## CELE_H24K24.4 tRNA (uracil(54)-C(5))-methyltransferase, Caenorhabditis elegans [Q9N5L0]

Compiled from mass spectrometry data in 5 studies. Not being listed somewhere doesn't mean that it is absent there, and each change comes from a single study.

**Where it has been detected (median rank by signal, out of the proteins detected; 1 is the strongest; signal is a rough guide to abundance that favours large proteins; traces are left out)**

  young adult | rank 1400 of 5400 (1 study)
  larva | rank 1700 of 3300 (1 study)
  whole body | rank 2100 of 5100 (3 studies, 2100 to 2700)
  dauer larva | rank 2000 of 3100 (1 study)

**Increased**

  day 5 vs day 1 of adulthood, wild type — whole adult C. elegans worms — 1.6x (n=4)
  day 15 vs day 1 of adulthood, wild type — whole adult C. elegans worms — 2.3x (n=4)
  ncl-1 RNAi vs control RNAi at adult day 2 — whole adult Caenorhabditis elegans worms fed E. coli HT115 — 1.6x (n=5)
  ncl-1 RNAi vs control RNAi at adult day 6 — whole adult Caenorhabditis elegans worms fed E. coli HT115 — 1.8x (n=5)
  ncl-1 RNAi vs control RNAi at adult day 12 — whole adult Caenorhabditis elegans worms fed E. coli HT115 — 1.8x (n=5)